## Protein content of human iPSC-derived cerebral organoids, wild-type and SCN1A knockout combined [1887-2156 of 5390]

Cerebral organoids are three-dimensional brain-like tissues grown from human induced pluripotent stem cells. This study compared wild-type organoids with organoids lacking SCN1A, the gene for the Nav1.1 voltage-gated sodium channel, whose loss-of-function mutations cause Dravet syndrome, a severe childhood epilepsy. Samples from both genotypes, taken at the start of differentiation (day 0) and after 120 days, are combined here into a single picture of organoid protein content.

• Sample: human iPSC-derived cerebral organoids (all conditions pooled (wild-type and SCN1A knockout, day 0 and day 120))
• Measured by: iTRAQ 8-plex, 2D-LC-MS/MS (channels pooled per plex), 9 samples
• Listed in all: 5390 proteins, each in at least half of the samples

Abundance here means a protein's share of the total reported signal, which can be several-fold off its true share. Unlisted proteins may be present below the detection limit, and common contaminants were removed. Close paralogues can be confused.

| Rank | Symbol | Share (ppm) | Found in |
| --- | --- | --- | --- |
| 1887 | PFDN4 | 44 | 9/9 |
| 1888 | SLC9A6 | 44 | 9/9 |
| 1889 | CAPN2 | 44 | 9/9 |
| 1890 | UBFD1 | 44 | 9/9 |
| 1891 | TCOF1 | 44 | 9/9 |
| 1892 | CROCC | 44 | 9/9 |
| 1893 | VPS45 | 44 | 9/9 |
| 1894 | S100A13 | 44 | 9/9 |
| 1895 | PTGES2 | 44 | 9/9 |
| 1896 | MRPL37 | 44 | 9/9 |
| 1897 | WDR18 | 44 | 9/9 |
| 1898 | RANBP3 | 43 | 9/9 |
| 1899 | ATP5IF1 | 43 | 8/9 |
| 1900 | HSPBP1 | 43 | 9/9 |
| 1901 | VRK1 | 43 | 9/9 |
| 1902 | YLPM1 | 43 | 9/9 |
| 1903 | PDS5A | 43 | 9/9 |
| 1904 | MRPS22 | 43 | 9/9 |
| 1905 | EFHD2 | 43 | 9/9 |
| 1906 | TMEM205 | 43 | 9/9 |
| 1907 | PTCD3 | 43 | 9/9 |
| 1908 | AKAP8L | 43 | 9/9 |
| 1909 | UBLCP1 | 43 | 9/9 |
| 1910 | DTYMK | 43 | 9/9 |
| 1911 | KIF11 | 43 | 9/9 |
| 1912 | RRP1B | 43 | 9/9 |
| 1913 | PDXP | 43 | 9/9 |
| 1914 | CLASP1 | 43 | 9/9 |
| 1915 | BIN1 | 43 | 9/9 |
| 1916 | NUDCD1 | 43 | 9/9 |
| 1917 | EPS15L1 | 43 | 9/9 |
| 1918 | MCU | 42 | 9/9 |
| 1919 | EPB41 | 42 | 9/9 |
| 1920 | NUP37 | 42 | 9/9 |
| 1921 | SPCS3 | 42 | 9/9 |
| 1922 | HSDL2 | 42 | 9/9 |
| 1923 | ARID1A | 42 | 9/9 |
| 1924 | YKT6 | 42 | 9/9 |
| 1925 | RAP2C | 42 | 9/9 |
| 1926 | POLR2B | 42 | 9/9 |
| 1927 | WDFY1 | 42 | 9/9 |
| 1928 | ZFR | 42 | 9/9 |
| 1929 | NPTN | 42 | 9/9 |
| 1930 | SEH1L | 42 | 9/9 |
| 1931 | BPHL | 42 | 9/9 |
| 1932 | SCAMP1 | 42 | 9/9 |
| 1933 | PACSIN3 | 42 | 9/9 |
| 1934 | PNPT1 | 42 | 9/9 |
| 1935 | ARG2 | 42 | 9/9 |
| 1936 | PAIP1 | 42 | 9/9 |
| 1937 | CYB5B | 42 | 9/9 |
| 1938 | ATP13A1 | 41 | 9/9 |
| 1939 | NOP2 | 41 | 9/9 |
| 1940 | SRPK2 | 41 | 9/9 |
| 1941 | GFUS | 41 | 9/9 |
| 1942 | PWP1 | 41 | 9/9 |
| 1943 | ZMYM2 | 41 | 9/9 |
| 1944 | GYS1 | 41 | 9/9 |
| 1945 | PPP1CC | 41 | 9/9 |
| 1946 | OCIAD2 | 41 | 9/9 |
| 1947 | SAMHD1 | 41 | 9/9 |
| 1948 | NUCB2 | 41 | 9/9 |
| 1949 | EIF2B1 | 41 | 9/9 |
| 1950 | GSK3A | 41 | 9/9 |
| 1951 | PUM3 | 41 | 9/9 |
| 1952 | TCEAL5 | 41 | 9/9 |
| 1953 | ANXA11 | 41 | 9/9 |
| 1954 | CTSA | 41 | 9/9 |
| 1955 | DAP3 | 41 | 9/9 |
| 1956 | ADPRS | 40 | 9/9 |
| 1957 | DHX30 | 40 | 9/9 |
| 1958 | TRIM24 | 40 | 9/9 |
| 1959 | CARM1 | 40 | 9/9 |
| 1960 | BAX | 40 | 9/9 |
| 1961 | MRPL11 | 40 | 9/9 |
| 1962 | NTPCR | 40 | 9/9 |
| 1963 | MTX1 | 40 | 9/9 |
| 1964 | PTRH2 | 40 | 9/9 |
| 1965 | NRDC | 40 | 9/9 |
| 1966 | PRKCI | 40 | 9/9 |
| 1967 | CCDC124 | 40 | 9/9 |
| 1968 | NEGR1 | 40 | 9/9 |
| 1969 | RER1 | 40 | 9/9 |
| 1970 | GNAZ | 40 | 9/9 |
| 1971 | CPD | 40 | 9/9 |
| 1972 | H0YC42 | 40 | 9/9 |
| 1973 | DHRS7 | 40 | 9/9 |
| 1974 | UTP14A | 40 | 9/9 |
| 1975 | NDUFS5 | 40 | 9/9 |
| 1976 | RTTN | 40 | 9/9 |
| 1977 | GAPVD1 | 40 | 9/9 |
| 1978 | CYB5R1 | 40 | 9/9 |
| 1979 | RPAP3 | 40 | 9/9 |
| 1980 | SMAP1 | 39 | 9/9 |
| 1981 | BUD31 | 39 | 9/9 |
| 1982 | GCDH | 39 | 9/9 |
| 1983 | LSM2 | 39 | 9/9 |
| 1984 | PDLIM5 | 39 | 9/9 |
| 1985 | PDXDC1 | 39 | 9/9 |
| 1986 | MYH14 | 39 | 8/9 |
| 1987 | FDXR | 39 | 9/9 |
| 1988 | ATP6V1F | 39 | 9/9 |
| 1989 | ARL2 | 39 | 9/9 |
| 1990 | SEC23B | 39 | 9/9 |
| 1991 | TRIP12 | 39 | 9/9 |
| 1992 | NOL11 | 39 | 9/9 |
| 1993 | PRPF31 | 39 | 9/9 |
| 1994 | DHX36 | 39 | 9/9 |
| 1995 | ACBD3 | 39 | 9/9 |
| 1996 | PPP1R14B | 39 | 9/9 |
| 1997 | RP2 | 39 | 9/9 |
| 1998 | RIC8A | 39 | 9/9 |
| 1999 | LSM14A | 39 | 9/9 |
| 2000 | POLR2E | 39 | 9/9 |
| 2001 | UFL1 | 39 | 9/9 |
| 2002 | PACS1 | 39 | 9/9 |
| 2003 | ARHGEF2 | 38 | 9/9 |
| 2004 | H1-10 | 38 | 9/9 |
| 2005 | TACC3 | 38 | 9/9 |
| 2006 | DNM3 | 38 | 9/9 |
| 2007 | GOLM1 | 38 | 9/9 |
| 2008 | GPT2 | 38 | 9/9 |
| 2009 | MBOAT7 | 38 | 9/9 |
| 2010 | KRAS | 38 | 9/9 |
| 2011 | RAB9A | 38 | 9/9 |
| 2012 | ERGIC1 | 38 | 9/9 |
| 2013 | SLC38A2 | 38 | 8/9 |
| 2014 | VPS26A | 38 | 9/9 |
| 2015 | LSM4 | 38 | 9/9 |
| 2016 | AMPH | 38 | 9/9 |
| 2017 | PRPF4 | 38 | 9/9 |
| 2018 | TM9SF4 | 38 | 9/9 |
| 2019 | C11orf54 | 38 | 9/9 |
| 2020 | SLC33A1 | 38 | 9/9 |
| 2021 | SYMPK | 38 | 9/9 |
| 2022 | EXOC4 | 38 | 9/9 |
| 2023 | PLGRKT | 38 | 9/9 |
| 2024 | MRPL13 | 38 | 9/9 |
| 2025 | SMARCC2 | 37 | 9/9 |
| 2026 | DCLK2 | 37 | 9/9 |
| 2027 | ANK3 | 37 | 9/9 |
| 2028 | PIN4 | 37 | 9/9 |
| 2029 | TMTC3 | 37 | 9/9 |
| 2030 | RAD21 | 37 | 9/9 |
| 2031 | GGCT | 37 | 9/9 |
| 2032 | ATL2 | 37 | 9/9 |
| 2033 | SMAD4 | 37 | 9/9 |
| 2034 | SMC2 | 37 | 9/9 |
| 2035 | CRYL1 | 37 | 9/9 |
| 2036 | KGD4 | 37 | 9/9 |
| 2037 | KCTD12 | 37 | 9/9 |
| 2038 | MRPL44 | 37 | 9/9 |
| 2039 | LZIC | 37 | 9/9 |
| 2040 | LAMTOR2 | 37 | 9/9 |
| 2041 | ATP6AP1 | 37 | 9/9 |
| 2042 | FN3K | 37 | 9/9 |
| 2043 | GRPEL1 | 37 | 9/9 |
| 2044 | DNAJC10 | 37 | 9/9 |
| 2045 | ACAD9 | 37 | 9/9 |
| 2046 | PPIL3 | 37 | 9/9 |
| 2047 | NUDT11 | 37 | 9/9 |
| 2048 | MCMBP | 37 | 9/9 |
| 2049 | SIN3A | 37 | 9/9 |
| 2050 | GLRX5 | 37 | 9/9 |
| 2051 | CADM2 | 36 | 9/9 |
| 2052 | LSM12 | 36 | 9/9 |
| 2053 | ATG3 | 36 | 9/9 |
| 2054 | RBM12B | 36 | 9/9 |
| 2055 | NUCKS1 | 36 | 9/9 |
| 2056 | LGALS3 | 36 | 9/9 |
| 2057 | MRPS27 | 36 | 9/9 |
| 2058 | MRPL15 | 36 | 9/9 |
| 2059 | PIR | 36 | 9/9 |
| 2060 | RAB21 | 36 | 9/9 |
| 2061 | GTF3C4 | 36 | 9/9 |
| 2062 | ARL1 | 36 | 9/9 |
| 2063 | SLC1A3 | 36 | 9/9 |
| 2064 | RAVER1 | 36 | 9/9 |
| 2065 | ATP2B1 | 36 | 9/9 |
| 2066 | TUBG1/TUBG2 | 36 | 9/9 |
| 2067 | RNMT | 36 | 9/9 |
| 2068 | PTGFRN | 36 | 9/9 |
| 2069 | UBXN1 | 36 | 9/9 |
| 2070 | CSRP2 | 36 | 9/9 |
| 2071 | LZTFL1 | 36 | 9/9 |
| 2072 | GPC1 | 36 | 9/9 |
| 2073 | RDH11 | 36 | 9/9 |
| 2074 | PALS2 | 36 | 9/9 |
| 2075 | CAB39 | 36 | 9/9 |
| 2076 | RBM10 | 35 | 9/9 |
| 2077 | NUFIP2 | 35 | 9/9 |
| 2078 | YAP1 | 35 | 9/9 |
| 2079 | ARID3B | 35 | 9/9 |
| 2080 | TXN2 | 35 | 9/9 |
| 2081 | SLC39A14 | 35 | 9/9 |
| 2082 | TCEAL4 | 35 | 9/9 |
| 2083 | CUL2 | 35 | 9/9 |
| 2084 | TTC1 | 35 | 9/9 |
| 2085 | DUSP3 | 35 | 9/9 |
| 2086 | WBP11 | 35 | 9/9 |
| 2087 | DCPS | 35 | 9/9 |
| 2088 | LSM6 | 35 | 9/9 |
| 2089 | LUC7L3 | 35 | 9/9 |
| 2090 | WDR75 | 35 | 9/9 |
| 2091 | MRPS7 | 35 | 9/9 |
| 2092 | KIF3B | 35 | 9/9 |
| 2093 | ARRB1 | 35 | 9/9 |
| 2094 | LAS1L | 35 | 9/9 |
| 2095 | MTA3 | 34 | 9/9 |
| 2096 | ZC3HAV1 | 34 | 9/9 |
| 2097 | POLDIP2 | 34 | 9/9 |
| 2098 | PTGR1 | 34 | 9/9 |
| 2099 | HM13 | 34 | 9/9 |
| 2100 | PMM2 | 34 | 9/9 |
| 2101 | ZMYND8 | 34 | 9/9 |
| 2102 | TBCE | 34 | 9/9 |
| 2103 | RAB33A | 34 | 9/9 |
| 2104 | SBDS | 34 | 9/9 |
| 2105 | FAM136A | 34 | 9/9 |
| 2106 | XRCC1 | 34 | 9/9 |
| 2107 | IGSF21 | 34 | 9/9 |
| 2108 | PTGR2 | 34 | 9/9 |
| 2109 | HP1BP3 | 34 | 9/9 |
| 2110 | AP3B1 | 34 | 9/9 |
| 2111 | BACC1 | 34 | 9/9 |
| 2112 | POLD1 | 34 | 9/9 |
| 2113 | HIP1 | 34 | 9/9 |
| 2114 | CTH | 34 | 9/9 |
| 2115 | NDUFA10 | 34 | 9/9 |
| 2116 | MRPL49 | 34 | 9/9 |
| 2117 | NT5C2 | 34 | 9/9 |
| 2118 | ZCCHC3 | 34 | 9/9 |
| 2119 | NDRG3 | 34 | 9/9 |
| 2120 | AGO2 | 34 | 9/9 |
| 2121 | CNTFR | 34 | 9/9 |
| 2122 | MAN2A1 | 34 | 9/9 |
| 2123 | SRR | 34 | 9/9 |
| 2124 | SMARCE1 | 34 | 9/9 |
| 2125 | UNC45A | 34 | 9/9 |
| 2126 | WDR5 | 34 | 9/9 |
| 2127 | ARL8B | 34 | 9/9 |
| 2128 | PEX19 | 34 | 9/9 |
| 2129 | CHMP2A | 33 | 9/9 |
| 2130 | RCOR2 | 33 | 9/9 |
| 2131 | CLPP | 33 | 9/9 |
| 2132 | HEBP2 | 33 | 9/9 |
| 2133 | S100A10 | 33 | 9/9 |
| 2134 | UQCRQ | 33 | 9/9 |
| 2135 | CUL5 | 33 | 9/9 |
| 2136 | NEO1 | 33 | 9/9 |
| 2137 | GMDS | 33 | 9/9 |
| 2138 | MAP2K6 | 33 | 9/9 |
| 2139 | ECHDC1 | 33 | 9/9 |
| 2140 | GIGYF2 | 33 | 9/9 |
| 2141 | SUCLG2 | 33 | 9/9 |
| 2142 | RABGAP1 | 33 | 9/9 |
| 2143 | CYFIP1 | 33 | 9/9 |
| 2144 | UBXN7 | 33 | 9/9 |
| 2145 | MRPL45 | 33 | 9/9 |
| 2146 | GPC2 | 33 | 9/9 |
| 2147 | CEACAM5 | 33 | 9/9 |
| 2148 | SYN3 | 33 | 9/9 |
| 2149 | GCA | 33 | 9/9 |
| 2150 | MID1 | 33 | 9/9 |
| 2151 | PRPS2 | 33 | 9/9 |
| 2152 | MFF | 33 | 9/9 |
| 2153 | TOLLIP | 33 | 9/9 |
| 2154 | SEPTIN10 | 33 | 9/9 |
| 2155 | PTPRF | 33 | 9/9 |
| 2156 | POLDIP3 | 33 | 9/9 |